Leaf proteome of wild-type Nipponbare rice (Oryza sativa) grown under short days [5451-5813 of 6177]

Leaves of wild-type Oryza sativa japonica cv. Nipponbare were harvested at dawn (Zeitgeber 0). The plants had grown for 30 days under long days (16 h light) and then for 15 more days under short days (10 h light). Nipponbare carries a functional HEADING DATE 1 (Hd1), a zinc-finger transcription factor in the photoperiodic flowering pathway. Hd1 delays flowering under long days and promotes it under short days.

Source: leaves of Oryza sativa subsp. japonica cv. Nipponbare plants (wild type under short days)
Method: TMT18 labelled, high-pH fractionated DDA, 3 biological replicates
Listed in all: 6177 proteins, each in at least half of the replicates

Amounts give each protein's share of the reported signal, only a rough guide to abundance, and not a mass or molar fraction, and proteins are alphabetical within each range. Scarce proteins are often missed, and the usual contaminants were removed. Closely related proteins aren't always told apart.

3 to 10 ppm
Transcriptional adapter ADA2 (ADA2); RAP domain-containing protein, chloroplastic (AL1); Alpha-amylase isozyme 2A (AMY2A); Probable apyrase 2 (APY2); Acyl transferase 15 (AT15); Autophagy protein 5 (ATG5); Os01g0619000 protein (B1040D09.15-1); DNA-directed RNA polymerase III subunit RPC3 (B1144G04.33-1); Os01g0949060 protein (B1147A04.4-2); Probable cinnamyl alcohol dehydrogenase 6 (CAD6); Beta-fructofuranosidase, insoluble isoenzyme 4 (CIN4); Protein CutA 1, chloroplastic (CUTA1); Probable esterase D14L (D14L).
Early nodulin-like protein 18 (ENODL18); Polycomb group protein FIE1 (FIE2); Potassium transporter 22 (HAK22); Phosphopantothenoylcysteine decarboxylase (HAL3); Protein HEADING DATE 3B (HD3B); Glycosyl hydrolases family 16 protein, expressed (LOC_Os03g02610); Expressed protein (LOC_Os03g03949); Ankyrin repeat protein, chloroplast, putative, expressed (LOC_Os03g04300); EDR1, putative, expressed (LOC_Os03g06410); Ataxin-2 C-terminal region family protein, expressed (LOC_Os03g08270); Mitochondrial ribosomal protein L51/S25/CI-B8 family protein, putative, expressed (LOC_Os03g10930); Expressed protein (LOC_Os03g11580); DNA-directed DNA polymerase (LOC_Os03g12610).
Os03g0242900 protein (LOC_Os03g13930); Expressed protein (LOC_Os03g17660); Mitochondrial carrier protein, expressed (LOC_Os03g18550); Mitochondrial import inner membrane translocase subunit Tim17/Tim22/Tim23 family protein, putative, expressed (LOC_Os03g19290); Os03g0340700 protein (LOC_Os03g22140); Beta-amylase (LOC_Os03g22790); Os03g0356652 protein (LOC_Os03g24184); DEAD/DEAH box helicase family protein, putative, expressed (LOC_Os03g40020); Os03g0638800 protein (LOC_Os03g43760); Os03g0708900 protein (LOC_Os03g50120); Aldose 1-epimerase family protein, expressed (LOC_Os03g53710); Os03g0755000 protein (LOC_Os03g54780); Peroxidase (LOC_Os03g55410).
ribose-5-phosphate isomerase (LOC_Os03g56869); tryptophan synthase (LOC_Os03g58260); Hydrolase, alpha/beta fold family protein, expressed (LOC_Os03g61340); Ferredoxin (LOC_Os03g61960); Os03g0856000 protein (LOC_Os03g63900); Glycosyltransferase (LOC_Os10g09990); Expressed protein (LOC_Os10g27450); Leucine Rich Repeat family protein, expressed (LOC_Os10g33040); Os10g0477200 protein (LOC_Os10g33730); Aminotransferase, classes I and II family protein, expressed (LOC_Os10g34350); glutathione transferase (LOC_Os10g38610); Expressed protein (LOC_Os10g38910); Cytochrome c biogenesis protein CcmE family, putative, expressed (LOC_Os10g39870).
Casein kinase II subunit beta (LOC_Os10g41520); Os10g0579600 protein (LOC_Os10g42870); ADP-ribosylation factor (LOC_Os10g42940); Dirigent protein (LOC_Os11g07680); Expressed protein (LOC_Os11g16390); Expressed protein (LOC_Os11g29900); Purple acid phosphatase (LOC_Os11g34720); Protein FAR1-RELATED SEQUENCE (LOC_Os12g06380); Expressed protein (LOC_Os12g07940); tRNA pseudouridine synthase (LOC_Os12g09290); 3' exoribonuclease family, domain 1 containing protein, expressed (LOC_Os12g21500); Prefoldin subunit 3 (LOC_Os12g37590); Os12g0629700 protein (LOC_Os12g43430).
Vacuolar fusion protein MON1 homolog (MON1); Magnesium transporter MRS2-B (MRS2-B); NADH dehydrogenase subunit 2 (nad2); Probable protein NAP1 (NAP1); Os01g0111400 protein (Os01g0111400); RNA helicase (Os01g0118100); Reticulon-like protein (Os01g0139000); Os01g0148500 protein (Os01g0148500); Importin subunit alpha-2 (Os01g0158000); Os01g0184800 protein (Os01g0184800); PRA1 family protein (Os01g0196500); Os01g0227800 protein (Os01g0227800); Os01g0301900 protein (Os01g0301900).
Os01g0321800 protein (Os01g0321800); Os01g0343500 protein (Os01g0343500); Os01g0549200 protein (Os01g0549200); Ribonuclease 3-like protein 1 (Os01g0551100); Os01g0567400 protein (Os01g0567400); Os01g0587500 protein (Os01g0587500); Os01g0613300 protein (Os01g0613300); Probable protein ABIL1 (Os01g0622700); Peptidyl-tRNA hydrolase, mitochondrial (Os01g0693900); Os01g0747400 protein (Os01g0747400); Os01g0753200 protein (Os01g0753200); Os01g0754500 protein (Os01g0754500); diphosphoinositol-pentakisphosphate kinase (Os01g0777500).
Os01g0778700 protein (Os01g0778700); Receptor-like serine/threonine-protein kinase (Os01g0784700); Probable nucleoredoxin 2 (Os01g0794400); Os01g0802850 protein (Os01g0802850); Os01g0804400 protein (Os01g0804400); Os01g0826900 protein (Os01g0826900); Os01g0832200 protein (Os01g0832200); Os01g0833800 protein (Os01g0833800); Probable protein phosphatase 2C 9 (Os01g0846300); Os01g0865400 protein (Os01g0865400); Os01g0878800 protein (Os01g0878800); Os01g0897300 protein (Os01g0897300); Os01g0897500 protein (Os01g0897500).
Long chain base biosynthesis protein 2d (Os01g0928800); DEAD-box ATP-dependent RNA helicase 58, chloroplastic (Os01g0970600); Glycine cleavage system H protein (Os02g0170100); Os02g0175900 protein (Os02g0175900); Os02g0221900 protein (Os02g0221900); Os02g0226000 protein (Os02g0226000); Os02g0267000 protein (Os02g0267000); Os02g0273700 protein (Os02g0273700); Os02g0293500 protein (Os02g0293500); Os02g0450000 protein (Os02g0450000); Os02g0465400 protein (Os02g0465400); RNA pseudouridine synthase 7 (Os02g0512300); Os02g0535700 protein (Os02g0535700).
Os02g0542400 protein (Os02g0542400); Os02g0550400 protein (Os02g0550400); Os02g0551900 protein (Os02g0551900); Os02g0590400 protein (Os02g0590400); Os02g0593700 protein (Os02g0593700); Os02g0689800 protein (Os02g0689800); Transmembrane 9 superfamily member (Os02g0722300); Os02g0744000 protein (Os02g0744000); Os02g0748100 protein (Os02g0748100); Os02g0761200 protein (Os02g0761200); Os02g0782200 protein (Os02g0782200); Os02g0783625 protein (Os02g0783625); poly(A)-specific ribonuclease (Os02g0796300).
non-specific serine/threonine protein kinase (Os02g0796700); Alpha-1,3-mannosyl-glycoprotein 2-beta-N-acetylglucosaminyltransferase (Os02g0832800); NADH dehydrogenase [ubiquinone] 1 beta subcomplex subunit 7 (Os03g0129900); Os03g0136700 protein (Os03g0136700); Os03g0161200 protein (Os03g0161200); Os03g0345700 protein (Os03g0345700); Chromatin-remodeling ATPase INO80 (Os03g0352450); Os03g0407000 protein (Os03g0407000); Os03g0430400 protein (Os03g0430400); Os03g0616700 protein (Os03g0616700); Os03g0740700 protein (Os03g0740700); Os03g0741600 protein (Os03g0741600); Os03g0760200 protein (Os03g0760200).
Os03g0785200 protein (Os03g0785200); Os03g0833100 protein (Os03g0833100); tRNA (adenine(58)-N(1))-methyltransferase non-catalytic subunit TRM6 (Os04g0112300); Os04g0165300 protein (Os04g0165300); Os04g0172400 protein (Os04g0172400); Os04g0174800 protein (Os04g0174800); Os04g0182200 protein (Os04g0182200); Flavin-containing monooxygenase (Os04g0223901); Os04g0278200 protein (Os04g0278200); Os04g0298600 protein (Os04g0298600); Os04g0306750 protein (Os04g0306750); Glycosyltransferase (Os04g0320700); Probable protein phosphatase 2C 38 (Os04g0321800).
Os04g0369000 protein (Os04g0369000); Os04g0379300 protein (Os04g0379300); Os04g0395700 protein (Os04g0395700); Os04g0412900 protein (Os04g0412900); ubiquitinyl hydrolase 1 (Os04g0421800); Os04g0440000 protein (Os04g0440000); Amine oxidase (Os04g0476100); Os04g0477000 protein (Os04g0477000); Os04g0479300 protein (Os04g0479300); Os04g0530400 protein (Os04g0530400); Os04g0585600 protein (Os04g0585600); Os04g0617600 protein (Os04g0617600); Os04g0626900 protein (Os04g0626900).
Os04g0637400 protein (Os04g0637400); Os04g0641400 protein (Os04g0641400); Os04g0650700 protein (Os04g0650700); aminoacyl-tRNA hydrolase (Os04g0652900); GTP cyclohydrolase 1 (Os04g0662700); Os04g0691800 protein (Os04g0691800); Os05g0105300 protein (Os05g0105300); Os05g0130400 protein (Os05g0130400); Os05g0149200 protein (Os05g0149200); Os05g0149800 protein (Os05g0149800); phosphatidylinositol 3-kinase (Os05g0180600); Os05g0190500 protein (Os05g0190500); Os05g0267800 protein (Os05g0267800).
Os05g0392050 protein (Os05g0392050); Os05g0403400 protein (Os05g0403400); Os05g0430300 protein (Os05g0430300); Os05g0430400 protein (Os05g0430400); Mediator of RNA polymerase II transcription subunit 13 (Os05g0447500); Os05g0494500 protein (Os05g0494500); Os05g0509700 protein (Os05g0509700); Os05g0515200 protein (Os05g0515200); aminoacyl-tRNA hydrolase (Os05g0520200); Os05g0542600 protein (Os05g0542600); Os05g0566600 protein (Os05g0566600); Os05g0579900 protein (Os05g0579900); Os06g0111700 protein (Os06g0111700).
Os06g0112100 protein (Os06g0112100); Os06g0114500 protein (Os06g0114500); Os06g0149100 protein (Os06g0149100); Os06g0216700 protein (Os06g0216700); Os06g0224400 protein (Os06g0224400); Os06g0329900 protein (Os06g0329900); Os06g0486400 protein (Os06g0486400); Os06g0505302 protein (Os06g0505302); Os06g0542100 protein (Os06g0542100); Os06g0556000 protein (Os06g0556000); Os06g0588900 protein (Os06g0588900); Glycosyltransferase (Os06g0593200); DNA-directed RNA polymerase III subunit RPC6 (Os06g0603400).
Os06g0607200 protein (Os06g0607200); Ribose-phosphate pyrophosphokinase 2, chloroplastic (Os06g0617800); Elongator complex protein 4 (Os06g0639600); Putative GDP-L-fucose synthase 2 (Os06g0652300); Os06g0664400 protein (Os06g0664400); Os06g0682700 protein (Os06g0682700); Os06g0704200 protein (Os06g0704200); Os06g0713900 protein (Os06g0713900); Probable protein phosphatase 2C 60 (Os06g0717800); Os06g0731300 protein (Os06g0731300); DDRGK domain-containing protein 1 (Os07g0103200); Os07g0113700 protein (Os07g0113700); Os07g0151200 protein (Os07g0151200).
Os07g0170200 protein (Os07g0170200); Os07g0175600 protein (Os07g0175600); Os07g0191500 protein (Os07g0191500); Os07g0241800 protein (Os07g0241800); Os07g0250900 protein (Os07g0250900); Os07g0296200 protein (Os07g0296200); Os07g0463400 protein (Os07g0463400); Glycosyltransferase (Os07g0490100); Casein kinase II subunit beta (Os07g0495100); Os07g0497100 protein (Os07g0497100); Os07g0548900 protein (Os07g0548900); B3 domain-containing protein Os07g0563300 (Os07g0563300); Os07g0564750 protein (Os07g0564750).
Zinc finger CCCH domain-containing protein 50 (Os07g0568300); Os07g0586000 protein (Os07g0586000); Os07g0601900 protein (Os07g0601900); Probable 6-phosphogluconolactonase 2 (Os07g0604000); Os07g0620200 protein (Os07g0620200); Os07g0625200 protein (Os07g0625200); Os07g0632600 protein (Os07g0632600); Os07g0640100 protein (Os07g0640100); Os07g0643400 protein (Os07g0643400); Dirigent protein (Os07g0643800); Os07g0659400 protein (Os07g0659400); Os07g0688800 protein (Os07g0688800); Os08g0107500 protein (Os08g0107500).
Os08g0113300 protein (Os08g0113300); Os08g0116500 protein (Os08g0116500); Os08g0206700 protein (Os08g0206700); Os08g0223700 protein (Os08g0223700); Os08g0223766 protein (Os08g0223766); Os08g0224200 protein (Os08g0224200); Os08g0230200 protein (Os08g0230200); Os08g0260000 protein (Os08g0260000); Os08g0326100 protein (Os08g0326100); Os08g0333000 protein (Os08g0333000); Os08g0465700 protein (Os08g0465700); Fucosyltransferase (Os08g0472600); Protein DETOXIFICATION (Os08g0480000).
Os08g0486100 protein (Os08g0486100); Cytochrome b561 and DOMON domain-containing protein (Os08g0524200); Os08g0545000 protein (Os08g0545000); Os08g0547000 protein (Os08g0547000); Os08g0562600 protein (Os08g0562600); Os08g0564300 protein (Os08g0564300); Os09g0115600 protein (Os09g0115600); Os09g0314300 protein (Os09g0314300); Os09g0352400 protein (Os09g0352400); Os09g0434100 protein (Os09g0434100); Os09g0441000 protein (Os09g0441000); Os09g0451000 protein (Os09g0451000); Os09g0453500 protein (Os09g0453500).
Os09g0470900 protein (Os09g0470900); Os09g0498600 protein (Os09g0498600); Cyclin-C1-1 (Os09g0504400); RBR-type E3 ubiquitin transferase (Os09g0513800); Os09g0514100 protein (Os09g0514100); Os09g0514900 protein (Os09g0514900); Os09g0515800 protein (Os09g0515800); Os09g0525600 protein (Os09g0525600); Os09g0540600 protein (Os09g0540600); Os09g0548200 protein (Os09g0548200); Os09g0552600 protein (Os09g0552600); Os09g0557700 protein (Os09g0557700); Os09g0558300 protein (Os09g0558300).
Os09g0560450 protein (Os09g0560450); Os09g0571500 protein (Os09g0571500); Os10g0378400 protein (Os10g0378400); Os10g0422075 protein (Os10g0422075); Os10g0488800 protein (Os10g0488800); Os10g0565300 protein (Os10g0565300); Long chain base biosynthesis protein 2a (Os11g0516000); Os11g0537300 protein (Os11g0537300); Os11g0644800 protein (Os11g0644800); Os11g0645800 protein (Os11g0645800); Os12g0441600 protein (Os12g0441600); Os12g0465700 protein (Os12g0465700); Os12g0489200 protein (Os12g0489200).
Os12g0623800 protein (Os12g0623800); Hemerythrin motif-containing really interesting new gene (RING)-and zinc-finger protein 1 (OsHRZ1); Expressed protein (OSJNBa0032E21.01); Peroxisomal membrane protein PEX14 (P0005A05.25-1); Chloride channel protein (P0045D08.120); Os01g0941800 protein (P0432C03.25-1); Os01g0835600 protein (P0506B12.20-1); Os01g0705300 protein (P0684B02.24-1); Protein disulfide isomerase-like 5-3 (PDIL5-3); Cysteine and histidine-rich domain-containing protein RAR1 (RAR1); Homeobox-leucine zipper protein ROC2 (ROC2); Large ribosomal subunit protein uL2m (RPL2); Serotonin N-acetyltransferase 1, chloroplastic (SNAT1).
Squamosa promoter-binding-like protein 15 (SPL15); Topoisomerase 6 subunit A3 (SPO11-3); Protein SUBSTANDARD STARCH GRAIN 4, chloroplastic (SSG4); Uridine 5'-monophosphate synthase (UMPS2); Probable metal-nicotianamine transporter YSL6 (YSL6).

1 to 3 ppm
E3 ubiquitin-protein ligase BRE1-like 1 (HUB1); Os03g0147400 protein (LOC_Os03g05390); Expressed protein (LOC_Os03g27010); Expressed protein (LOC_Os03g63680); Expressed protein (LOC_Os10g39910); Diphthamide biosynthesis protein 2 containing protein, expressed (LOC_Os11g16430); Cytoplasmic tRNA 2-thiolation protein 1 (NCS6); Os01g0268800 protein (Os01g0268800).
Os01g0511100 protein (Os01g0511100); Cytochrome P450-like (Os01g0627400); chitinase (Os01g0687400); Os01g0698000 protein (Os01g0698000); Probable glycerol-3-phosphate dehydrogenase [NAD(+)] 2, cytosolic (Os01g0801600); Os01g0935400 protein (Os01g0935400); Os02g0197200 protein (Os02g0197200); Os02g0280100 protein (Os02g0280100).
Os02g0280400 protein (Os02g0280400); Os02g0778300 protein (Os02g0778300); Os02g0803250 protein (Os02g0803250); Os02g0810400 protein (Os02g0810400); Os02g0813350 protein (Os02g0813350); Nicotinamide/nicotinic acid mononucleotide adenylyltransferase (Os02g0814900); Os03g0109800 protein (Os03g0109800); Os03g0421400 protein (Os03g0421400).
Os04g0118700 protein (Os04g0118700); Os04g0306800 protein (Os04g0306800); Os04g0347600 protein (Os04g0347600); Os04g0377600 protein (Os04g0377600); Os05g0232200 protein (Os05g0232200); Os05g0346400 protein (Os05g0346400); (RAP Annotation release2) Histone deacetylase superfamily protein (Os05g0440250); phosphatidate phosphatase (Os05g0462400).
Os05g0511400 protein (Os05g0511400); Os06g0219600 protein (Os06g0219600); Os06g0342500 protein (Os06g0342500); Os06g0638900 protein (Os06g0638900); Os06g0694800 protein (Os06g0694800); Os06g0714000 protein (Os06g0714000); Peroxidase (Os07g0694300); mRNA cap guanine-N(7) methyltransferase 1 (Os08g0180000).
Os08g0476300 protein (Os08g0476300); Os08g0480100 protein (Os08g0480100); Os08g0500100 protein (Os08g0500100); Os08g0543600 protein (Os08g0543600); poly(A)-specific ribonuclease (Os09g0416800); BHLH transcription factor (Os09g0475400).